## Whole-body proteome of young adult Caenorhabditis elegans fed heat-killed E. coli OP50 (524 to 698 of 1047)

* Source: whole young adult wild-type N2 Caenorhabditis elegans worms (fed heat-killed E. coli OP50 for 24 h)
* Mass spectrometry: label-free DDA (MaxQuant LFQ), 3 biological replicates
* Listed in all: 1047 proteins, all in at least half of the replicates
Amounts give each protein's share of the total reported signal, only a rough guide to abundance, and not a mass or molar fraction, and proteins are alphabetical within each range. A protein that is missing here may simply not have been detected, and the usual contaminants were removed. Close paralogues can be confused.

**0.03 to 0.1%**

| gene name | accession | protein name |
| --- | --- | --- |
| cct-5 | P47209 | T-complex protein 1 subunit epsilon |
| cdc-37 | O02108 | Probable Hsp90 co-chaperone cdc37 |
| CELE_F10A3.17 | A7LPJ5 | DUF38 domain-containing protein |
| CELE_K09E2.3 | Q21392 | DUF1513 domain-containing protein |
| CELE_M57.2 | Q9TYY0 | Geranylgeranyl transferase type-2 subunit alpha |
| CELE_T21H3.1 | H2KZV5 | Fungal lipase-type domain-containing protein |
| CELE_Y25C1A.13 | Q9TYL2 | Delta(3,5)-Delta(2,4)-dienoyl-CoA isomerase, mitochondrial |
| CELE_Y71H2AM.11 | Q9BL46 | Peptidase M20 dimerisation domain-containing protein |
| CELE_ZC373.2 | Q23258 | Secreted protein |
| CELE_ZK1320.9 | Q09657 | Acetyl-CoA hydrolase |
| clec-63 | O45444 | C-type LECtin |
| cpg-1 | Q17802 | Chondroitin proteoglycan 1 |
| dars-1 | Q03577 | Aspartate--tRNA ligase, cytoplasmic |
| ddx-17 | Q9XUW5 | RNA helicase |
| egl-4 | O76360 | cGMP-dependent protein kinase egl-4 |
| eif-2A | Q19052 | Eukaryotic translation initiation factor 2A |
| fahd-1 | P34673 | Oxaloacetate tautomerase fahd-1, mitochondrial |
| fars-3 | Q19713 | Phenylalanine--tRNA ligase beta subunit |
| fasn-1 | P91871 | Fatty acid synthase |
| ifb-1 | Q19289 | Intermediate filament protein ifb-1 |
| mec-17 | O45100 | Alpha-tubulin N-acetyltransferase 1 |
| ola-1 | P91917 | Obg-like ATPase 1 |
| pfkb-1.1 | Q9N590 | 6-phosphofructo-2-kinase domain-containing protein |
| pyc-1 | O17732 | Pyruvate carboxylase 1 |
| ret-1 | G5EDI2 | Reticulon-like protein |
| rps-20 | Q8WQA8 | Small ribosomal subunit protein uS10 |
| rps-8 | P48156 | Small ribosomal subunit protein eS8 |
| rpt-1 | Q18787 | 26S proteasome regulatory subunit 7 |
| rpt-3 | P46502 | Probable 26S proteasome regulatory subunit 6B |
| sar-1 | Q23445 | Small COPII coat GTPase SAR1 |
| sod-2 | P31161 | Superoxide dismutase [Mn] 1, mitochondrial |
| ssb-1 | O01806 | Lupus La protein |
| sup-26 | D5MCQ4 | RRM domain-containing protein |
| tcc-1 | Q9GRZ9 | Ribosome-binding protein 1 |
| tmyb-1 | Q95QX5 | TOM1-like protein 2 |
| tufm-1 | G5ECM6 | Elongation factor Tu, mitochondrial |
| uaf-1 | P90978 | Splicing factor U2AF 65 kDa subunit |
| ubxn-1 | Q9TXH9 | UBX domain-containing protein 1 |
| unc-78 | Q11176 | Actin-interacting protein 1 |
| usp-14 | Q17361 | Ubiquitin carboxyl-terminal hydrolase 14 |

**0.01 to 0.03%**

| symbol | accession | name |
| --- | --- | --- |
| aagr-3 | Q9U3F8 | Glucosidase II subunit alpha |
| aars-2 | O01541 | Alanine--tRNA ligase, cytoplasmic |
| aass-1 | O44503 | Saccharopine dehydrogenase |
| abcf-2 | G5EFG4 | ABC transporter domain-containing protein |
| acly-1 | P53585 | Probable ATP-citrate synthase |
| acox-3 | Q20992 | Acyl-coenzyme A oxidase acox-3 |
| ads-1 | O45218 | Alkyldihydroxyacetonephosphate synthase |
| arf-5 | G5EFK4 | ADP-ribosylation factor |
| arx-2 | P53489 | Actin-related protein 2 |
| asb-2 | Q19126 | ATP synthase F(0) complex subunit B2, mitochondrial |
| asns-2 | Q21463 | Asparagine synthetase [glutamine-hydrolyzing] |
| ath-1 | Q21224 | palmitoyl-protein hydrolase |
| atn-1 | Q9XVU8 | Alpha-actinin, sarcomeric |
| baf-1 | Q03565 | Barrier-to-autointegration factor 1 |
| bckd-1b | Q93619 | 2-oxoisovalerate dehydrogenase subunit beta, mitochondrial |
| C05C10.3 | Q09450 | Probable succinyl-CoA:3-ketoacid coenzyme A transferase, mitochondrial |
| C14B9.2 | P34329 | Probable protein disulfide-isomerase A4 |
| cah-3 | Q27504 | Putative carbonic anhydrase 3 |
| cap-1 | P34685 | F-actin-capping protein subunit alpha |
| cbl-1 | O02215 | plant cystathionine gamma-synthase |
| cdc-48.1 | P54811 | Transitional endoplasmic reticulum ATPase homolog 1 |
| CELE_D1022.4 | Q18926 | Dienelactone hydrolase domain-containing protein |
| CELE_F20D6.11 | Q19655 | Rieske domain-containing protein |
| CELE_F48E8.3 | Q09567 | fumarate reductase (NADH) |
| CELE_F49C12.7 | Q27GQ5 | CHK kinase-like domain-containing protein |
| CELE_F49E2.5 | A0A4V0IJD5 | Nucleolar protein 16 |
| CELE_F54D5.3 | Q20769 | NIM-2 protein |
| CELE_R09E12.9 | Q4R148 | DUF4440 domain-containing protein |
| CELE_R09H10.5 | Q21884 | EGF-like domain-containing protein |
| CELE_W07E11.1 | K8F7V7 | glutamate synthase (NADH) |
| cey-2 | P91306 | CSD domain-containing protein |
| clec-50 | Q9XUL7 | C-type lectin domain-containing protein |
| clec-91 | Q94417 | C-type lectin domain-containing protein 91 |
| clu-1 | P34466 | Clustered mitochondria protein homolog |
| cnb-1 | G5EDN6 | Protein phosphatase 2B regulatory subunit cnb-1 |
| copa-1 | Q9N4H7 | Coatomer subunit alpha |
| copd-1 | Q09236 | Probable coatomer subunit delta |
| copg-1 | Q22498 | Probable coatomer subunit gamma |
| copz-1 | O17901 | Probable coatomer subunit zeta |
| cpz-1 | G5EGP8 | Cathepsin Z-1 |
| daf-22 | G5EDP2 | Non-specific lipid-transfer protein-like 2 |
| dbt-1 | Q23571 | Lipoamide acyltransferase component of branched-chain alpha-keto acid dehydrogenase complex, mitochondrial |
| ddx-15 | Q20875 | Pre-mRNA-splicing factor ATP-dependent RNA helicase ddx-15 |
| deb-1 | P19826 | Vinculin |
| dhp-2 | Q18677 | Dihydropyrimidinase 2 |
| djr-1.1 | P90994 | Glutathione-independent glyoxalase DJR-1.1 |
| dsc-4 | G5ECG7 | Microsomal triglyceride transfer protein homolog |
| eftu-2 | Q23463 | Tr-type G domain-containing protein |
| eif-2beta | Q21230 | Eukaryotic translation initiation factor 2 subunit 2 |
| epi-1 | Q21313 | Laminin-like protein epi-1 |
| erfa-1 | O16520 | Eukaryotic peptide chain release factor subunit 1 |
| erp-44.1 | G5EFF8 | Thioredoxin domain-containing protein |
| F09B12.3 | O62146 | Putative phospholipase B-like 2 |
| F09E5.8 | P52057 | Pyridoxal phosphate homeostasis protein |
| frm-1 | G5EEP9 | Moesin/ezrin/radixin homolog 1 |
| gclm-1 | Q966L2 | GCS light chain |
| gcn-1 | B3CJ34 | TOG domain-containing protein |
| ges-1 | Q04457 | Gut esterase 1 |
| gldc-1 | Q21962 | Glycine cleavage system P protein |
| gmps-1 | Q09580 | Probable GMP synthase [glutamine-hydrolyzing] |
| got-2.1 | O01804 | Aspartate aminotransferase |
| gst-12 | Q93695 | glutathione transferase |
| gtbp-1 | Q21351 | Ras GTPase-activating protein-binding protein gtbp-1 |
| haly-1 | Q20502 | Histidine ammonia-lyase |
| him-4 | A0A4V0IK01 | Ig-like domain-containing protein |
| hsp-16.48 | P02513 | Heat shock protein Hsp-16.48/Hsp-16.49 |
| iars-1 | Q21926 | Isoleucine--tRNA ligase, cytoplasmic |
| idh-2 | O17643 | Isocitrate dehydrogenase |
| ifg-1 | B5BM23 | MIF4G domain-containing protein |
| isp-1 | O44512 | Cytochrome b-c1 complex subunit Rieske, mitochondrial |
| kars-1 | Q22099 | Lysine--tRNA ligase |
| kin-2 | P30625 | cAMP-dependent protein kinase regulatory subunit |
| kin-3 | P18334 | Casein kinase II subunit alpha |
| kola-4 | Q9XUT9 | VWFA domain-containing protein |
| lbp-3 | Q20222 | Fatty acid-binding protein homolog 3 |
| lsm-3 | Q9U1W8 | U6 snRNA-associated Sm-like protein LSm3 |
| ltah-1.1 | G5EFT4 | Aminopeptidase ltah-1.1 |
| mag-1 | P49029 | Protein mago nashi homolog |
| map-2 | H1UBK1 | Methionine aminopeptidase 2 |
| mars-1 | Q20970 | Methionine--tRNA ligase, cytoplasmic |
| math-33 | G3MU81 | Ubiquitin carboxyl-terminal hydrolase |
| mccc-2 | P34385 | Probable methylcrotonoyl-CoA carboxylase beta chain, mitochondrial |
| mlp-1 | Q9GP94 | Cysteine-rich protein 1 |
| mthf-1 | Q17693 | Probable methylenetetrahydrofolate reductase (NADPH) |
| mtss-1 | P34496 | Single-stranded DNA-binding protein, mitochondrial |
| mua-6 | O02365 | Intermediate filament protein ifa-2 |
| ndab-1 | Q9U241 | Acyl carrier protein |
| ndub-11 | O44509 | NADH dehydrogenase [ubiquinone] 1 beta subcomplex subunit 11, mitochondrial |
| nkat-3 | Q5FC69 | Kynurenine--oxoglutarate transaminase |
| nmt-1 | P46548 | Probable glycylpeptide N-tetradecanoyltransferase |
| noah-1 | H2KZ73 | NOmpA Homolog (Drosophila nompA: no mechanoreceptor potential A) |
| nsun-1 | Q9TYV5 | 26S rRNA (cytosine-C(5))-methyltransferase nsun-1 |
| ntfc-1 | Q86MI3 | Cytosolic purine 5'-nucleotidase |
| nuo-2 | Q86NC2 | NADH dehydrogenase [ubiquinone] iron-sulfur protein 3, mitochondrial |
| ogdh-2 | Q23629 | Probable 2-oxoadipate dehydrogenase complex component E1 homolog |
| paa-1 | Q09543 | Probable serine/threonine-protein phosphatase PP2A regulatory subunit |
| pas-1 | O17586 | Proteasome subunit alpha type-6 |
| pbs-1 | Q966I8 | Proteasome subunit beta type |
| phb-2 | P50093 | Mitochondrial prohibitin complex protein 2 |
| prx-19 | P34453 | Putative peroxisomal biogenesis factor 19 |
| Q9N4A5 | Q9N4A5 | Hexokinase |
| Q9TYY8 | Q9TYY8 | Ubiquitin carboxyl-terminal hydrolase |
| qars-1 | O62431 | Probable glutamine--tRNA ligase |
| rab-11.1 | O01803 | Ras-related protein rab-11.1 |
| rev-1 | Q09615 | DNA repair protein REV1 |
| rml-4 | Q17556 | dTDP-D-glucose 4,6-dehydratase |
| rnp-4 | Q21832 | RNA-binding protein rnp-4 |
| rpn-9 | Q22253 | 26S proteasome non-ATPase regulatory subunit 13 |
| rpt-2 | O16368 | Probable 26S proteasome regulatory subunit 4 |
| sec-23 | Q9U2Z1 | Protein transport protein SEC23 |
| sftb-1 | G5EEQ8 | Splicing factor 3B subunit 1 domain-containing protein |
| snr-2 | P91918 | Probable small nuclear ribonucleoprotein-associated protein B |
| snr-7 | Q9N4G9 | Probable small nuclear ribonucleoprotein G |
| sup-36 | Q94207 | SUPpressor |
| T03F6.3 | Q9XVJ2 | Glucosamine-6-phosphate deaminase |
| tars-1 | P52709 | Threonine--tRNA ligase, cytoplasmic |
| tppp-1 | P91127 | Tubulin polymerization-promoting protein homolog |
| trap-1 | Q95XT5 | Translocon-associated protein subunit alpha |
| txl-1 | G5EES9 | Thioredoxin-like protein |
| unc-43 | O62305 | Calcium/calmodulin-dependent protein kinase type II |
| unc-44 | Q8MQG0 | AO66 ankyrin |
| unc-85 | Q19326 | Probable histone chaperone asf-1 |
| usp-5 | P91502 | Ubiquitin carboxyl-terminal hydrolase |
| vha-14 | P34462 | V-type proton ATPase subunit D |
| vit-1 | P55155 | Vitellogenin-1 |
| xdh-1 | O17892 | xanthine dehydrogenase |
| xpo-2 | Q965V4 | Exportin-2 |
| Y37D8A.2 | Q9XWV2 | Putative phospholipase B-like 1 |
| Y43F8C.13 | Q9XWN7 | Nucleoside hydrolase |
| Y51H4A.7 | Q9NAE2 | Probable urocanate hydratase |
| Y54F10AM.8 | Q9BL07 | Putative phospholipase B-like 3 |
| ZC412.3 | Q23307 | Uncharacterized protein ZC412.3 |
| ZK1073.1 | O02485 | Uncharacterized protein ZK1073.1 |
| ZK632.4 | P34650 | Probable mannose-6-phosphate isomerase |
| zyx-1 | Q9U3F4 | Zyxin |